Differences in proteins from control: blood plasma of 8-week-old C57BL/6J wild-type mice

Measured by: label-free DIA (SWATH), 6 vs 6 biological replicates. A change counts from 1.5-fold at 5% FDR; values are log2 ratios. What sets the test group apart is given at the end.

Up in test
Saa2 [P05367]: +9.6, 6/6 agree, q=5e-11; Lcn2 [P11672]: +6.6, 6/6 agree, q=3e-07; Hp [Q61646]: +6.4, 6/6 agree, q=4e-05; Orm2 [P07361]: +6.2, 6/6 agree, q=6e-08; Apcs [P12246]: +6.2, 6/6 agree, q=6e-09; Aldob [Q91Y97]: +5.4, 6/6 agree, q=4e-06; Scgb1a1 [Q06318]: +5.2, 6/6 agree, q=5e-08; A2m [Q6GQT1]: +5.0, 6/6 agree, q=0.001; Serpina3n [Q91WP6]: +5.0, 6/6 agree, q=5e-10; Gstm1 [P10649]: +4.9, 6/6 agree, q=0.0002; Ass1 [P16460]: +4.9, 6/6 agree, q=0.001; Fga [E9PV24]: +4.6, 6/6 agree, q=2e-05; Aldoa [P05064]: +4.5, 6/6 agree, q=0.0003; Fgg [Q8VCM7]: +4.4, 6/6 agree, q=3e-05; Lrg1 [Q91XL1]: +4.1, 6/6 agree, q=3e-10; Fgb [Q8K0E8]: +4.0, 6/6 agree, q=0.0001; Rida [P52760]: +4.0, 6/6 agree, q=6e-05; Sord [Q64442]: +3.7, 6/6 agree, q=0.002; Mdh1 [P14152]: +3.7, 6/6 agree, q=7e-05; Itih4 [A6X935]: +3.5, 6/6 agree, q=3e-10; Pgk1 [P09411]: +3.4, 6/6 agree, q=0.004; Dbi [P31786]: +3.3, 6/6 agree, q=0.0004; Itih3 [Q61704]: +3.2, 6/6 agree, q=2e-07; Orm1 [Q60590]: +3.2, 6/6 agree, q=6e-09.
Pkm [P52480]: +3.2, 6/6 agree, q=3e-05; Nme1/Nme2 [P15532]: +2.9, 6/6 agree, q=0.0008; Selenbp1 [P17563]: +2.9, 6/6 agree, q=0.002; Hsp90aa1/Hsp90ab1 [P07901]: +2.9, 6/6 agree, q=0.0003; Hpx [Q91X72]: +2.8, 6/6 agree, q=5e-08; Adh1 [P00329]: +2.7, 6/6 agree, q=0.002; Tkt [P40142]: +2.7, 6/6 agree, q=0.0009; Actb/Actg1 [P60710]: +2.7, 6/6 agree, q=0.0002; Tpi1 [P17751]: +2.7, 6/6 agree, q=0.001; Txn [P10639]: +2.7, 6/6 agree, q=0.001; Ppia [P17742]: +2.7, 6/6 agree, q=0.002; Cpb2 [Q9JHH6]: +2.6, 6/6 agree, q=2e-07; Cdh5 [P55284]: +2.6, 4/4 agree, q=0.004; Mif [P34884]: +2.5, 6/6 agree, q=0.001; Lbp [Q61805]: +2.5, 6/6 agree, q=0.0001; Ahcy [P50247]: +2.4, 6/6 agree, q=0.004; Ywhaz [P63101]: +2.4, 6/6 agree, q=0.008; Hspa5 [P20029]: +2.4, 6/6 agree, q=0.008; Eno1 [P17182]: +2.4, 6/6 agree, q=0.005; Ldha [P06151]: +2.3, 6/6 agree, q=0.004; Cp [Q61147]: +2.3, 6/6 agree, q=7e-07; Ltf [P08071]: +2.3, 6/6 agree, q=9e-06; Rgn [Q64374]: +2.2, 5/6 agree, q=0.02; Il18bp [Q9Z0M9]: +2.2, 6/6 agree, q=0.004.
Apob [E9Q414]: +2.2, 6/6 agree, q=4e-06; Mup17/Mup2 [B5X0G2]: +2.2, 6/6 agree, q=4e-05; Eef1a1 [P10126]: +2.2, 6/6 agree, q=0.008; Mup2 [P11589]: +2.2, 6/6 agree, q=0.0002; Gnmt [Q9QXF8]: +2.2, 5/5 agree, q=0.04; Hspa8 [P63017]: +2.1, 6/6 agree, q=0.003; Ambp [Q07456]: +2.1, 6/6 agree, q=2e-05; Pla2g7 [Q60963]: +2.1, 6/6 agree, q=0.0001; Sod1 [P08228]: +2.0, 6/6 agree, q=0.002; Serpina10 [Q8R121]: +2.0, 6/6 agree, q=0.0005; Bhmt [O35490]: +2.0, 6/6 agree, q=0.008; Prdx1 [P35700]: +2.0, 6/6 agree, q=0.002; Prdx6 [O08709]: +1.9, 6/6 agree, q=0.003; Qsox1 [Q8BND5]: +1.9, 6/6 agree, q=2e-06; Aldh1a1 [P24549]: +1.8, 5/5 agree, q=0.03; Acta2 [P62737]: +1.8, 6/6 agree, q=0.005; Lcp1 [Q61233]: +1.8, 6/6 agree, q=0.004; Gstp1 [P19157]: +1.7, 6/6 agree, q=0.01; Gpx1 [P11352]: +1.7, 6/6 agree, q=0.003; Apoe [P08226]: +1.6, 6/6 agree, q=3e-07; Cat [P24270]: +1.5, 6/6 agree, q=0.01; Icam1 [P13597]: +1.4, 6/6 agree, q=0.004; Serpina3m [Q03734]: +1.3, 6/6 agree, q=0.008; Thbs4 [Q9Z1T2]: +1.3, 6/6 agree, q=0.008.
Cfb [P04186]: +1.3, 6/6 agree, q=0.0001; Apoa4 [P06728]: +1.3, 6/6 agree, q=7e-05; Agt [P11859]: +1.3, 6/6 agree, q=6e-05; Cfh [P06909]: +1.2, 6/6 agree, q=0.0003; Psma7 [Q9Z2U0]: +1.1, 6/6 agree, q=0.02; Lcat [P16301]: +1.1, 6/6 agree, q=3e-05; Retnlg [Q8K426]: +1.1, 6/6 agree, q=0.03; Ig kappa chain V-VI region NQ2-17.4.1 (P04940): +1.1, 2/2 agree, q=0.03; Kng2 [Q6S9I3]: +1.0, 6/6 agree, q=0.01; C4bpa [P08607]: +1.0, 6/6 agree, q=0.04; Cfhr1 [Q61406]: +0.9, 3/3 agree, q=0.01; Fn1 [P11276]: +0.9, 6/6 agree, q=0.02; Ctse [P70269]: +0.9, 3/3 agree, q=0.04; Serping1 [P97290]: +0.9, 6/6 agree, q=0.002; Igha [A0A0A6YXW6]: +0.8, 5/6 agree, q=0.01; Itih2 [Q61703]: +0.7, 6/6 agree, q=0.002; Apod [P51910]: +0.7, 6/6 agree, q=0.004; Serpina3k [P07759]: +0.7, 6/6 agree, q=0.0008; H2-Q4 [Q8HWB2]: +0.6, 6/6 agree, q=0.007.

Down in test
Mbl2 [P41317]: -3.7, 5/5 agree, q=3e-08; Pf4 [Q9Z126]: -3.7, 3/3 agree, q=0.05; Ppbp [Q9EQI5]: -3.6, 5/5 agree, q=0.004; Igfals [P70389]: -3.0, 3/3 agree, q=0.0002; Apoc4 [Q61268]: -2.8, 4/4 agree, q=2e-05; Thbs1 [P35441]: -2.7, 6/6 agree, q=0.003; Rbp4 [Q00724]: -2.5, 6/6 agree, q=2e-07; Lifr [P42703]: -2.4, 6/6 agree, q=2e-05; Serpina6 [Q06770]: -2.4, 6/6 agree, q=0.004.
Pon1 [P52430]: -2.3, 6/6 agree, q=0.003; Igf1 [P05017]: -2.2, 4/4 agree, q=0.04; Apoa2 [P09813]: -2.0, 6/6 agree, q=0.003; Apoc1 [P34928]: -2.0, 6/6 agree, q=3e-06; A1bg [Q19LI2]: -2.0, 6/6 agree, q=4e-05; Gpld1 [O70362]: -1.9, 6/6 agree, q=2e-05; Azgp1 [Q64726]: -1.9, 6/6 agree, q=1e-05; Apoc3 [P33622]: -1.9, 6/6 agree, q=7e-05; Serpind1 [P49182]: -1.9, 6/6 agree, q=6e-05.
Pltp [P55065]: -1.8, 6/6 agree, q=1e-05; Ig heavy chain V regions TEPC 15/S107/HPCM1/HPCM2/HPCM3 (P01787): -1.7, 4/4 agree, q=0.005; Apom [Q9Z1R3]: -1.7, 4/4 agree, q=0.0005; Apoc2 [Q05020]: -1.7, 6/6 agree, q=0.0002; Ces1c [P23953]: -1.6, 6/6 agree, q=0.006; Afm [O89020]: -1.5, 6/6 agree, q=0.003; AI182371 [A2AS37]: -1.5, 3/3 agree, q=0.0002; Il1rap [Q61730]: -1.3, 6/6 agree, q=0.0007; Ighv1-11 [A0A0A6YWI9]: -1.3, 5/5 agree, q=0.05.
C5 [P06684]: -1.3, 6/6 agree, q=0.002; Cpq [Q9WVJ3]: -1.3, 5/5 agree, q=0.02; Ig gamma-3 chain C region (P03987): -1.3, 6/6 agree, q=0.02; H2-Q10 [P01898]: -1.3, 6/6 agree, q=0.0008; Serpinc1 [P32261]: -1.3, 6/6 agree, q=2e-05; Igkv6-13 [A0A075B5N7]: -1.2, 6/6 agree, q=0.04; F13b [Q07968]: -1.2, 6/6 agree, q=7e-05; Clec3b [P43025]: -1.2, 6/6 agree, q=0.001; Gpx3 [P46412]: -1.1, 6/6 agree, q=0.001.
Mgam [A0A571BF69]: -1.1, 6/6 agree, q=0.008; Hgfac [Q9R098]: -1.1, 6/6 agree, q=0.005; Ttr [P07309]: -1.1, 6/6 agree, q=0.005; Serpina1d [Q00897]: -1.0, 6/6 agree, q=0.002; Cpn2 [Q9DBB9]: -1.0, 6/6 agree, q=3e-05; Lum [P51885]: -1.0, 6/6 agree, q=0.0003; Proz [Q9CQW3]: -0.9, 6/6 agree, q=0.008; Cfd [P03953]: -0.9, 6/6 agree, q=0.0008; Cpn1 [Q9JJN5]: -0.9, 6/6 agree, q=8e-05.
Adipoq [Q60994]: -0.9, 6/6 agree, q=0.007; Ighg2b [P01867]: -0.9, 6/6 agree, q=0.009; Gm7298 [A0A0N4SVU1]: -0.8, 6/6 agree, q=0.004; Masp2 [Q91WP0]: -0.8, 5/5 agree, q=0.04; Proc [P33587]: -0.8, 6/6 agree, q=0.01; Serpinf2 [Q61247]: -0.7, 6/6 agree, q=0.004; Ighv7-1 [A0A075B5S2]: -0.7, 6/6 agree, q=0.03; B2m [P01887]: -0.7, 6/6 agree, q=0.0006; Csf1r [P09581]: -0.7, 6/6 agree, q=0.01.
Mug1 [P28665]: -0.7, 6/6 agree, q=0.002; Plg [P20918]: -0.7, 6/6 agree, q=0.0005; Igkv6-17 [P01633]: -0.7, 5/6 agree, q=0.04; Selenop [P70274]: -0.7, 6/6 agree, q=0.02; F13a1 [Q8BH61]: -0.7, 6/6 agree, q=0.02; Serpina1a/Serpina1b/Serpina1c/… [P07758]: -0.7, 6/6 agree, q=0.0003; Apoh [Q01339]: -0.7, 6/6 agree, q=0.004; Serpina1b [P22599]: -0.6, 6/6 agree, q=0.004.

The two groups: yeast infection (72 h) vs naive, in wild-type mice. C57BL/6J mice aged 8 weeks were injected intravenously with Candida albicans (clinical isolate SC5314), a standard model of disseminated fungal infection and sepsis. Their plasma was collected 72 hours later and compared with plasma from uninfected mice. Systemic infection triggers an acute-phase response, in which the liver raises or lowers its output of many plasma proteins.

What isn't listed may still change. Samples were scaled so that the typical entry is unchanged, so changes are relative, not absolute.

Classic positive acute-phase proteins rise sharply: serum amyloid A-2, haptoglobin, alpha-1-acid glycoprotein 2, serum amyloid P and lipocalin-2. Negative acute-phase and liver-made carrier proteins fall, including retinol-binding protein 4, mannose-binding protein C, the IGF-1/ALS complex and several apolipoproteins. Many cytosolic enzymes, several of them liver-typical (aldolase B, argininosuccinate synthase, betaine-homocysteine methyltransferase, sorbitol dehydrogenase), also rise, which most likely reflects leakage from injured tissue. The fall in platelet factor 4, pro-platelet basic protein and thrombospondin-1 may reflect fewer platelets or less platelet release during sampling.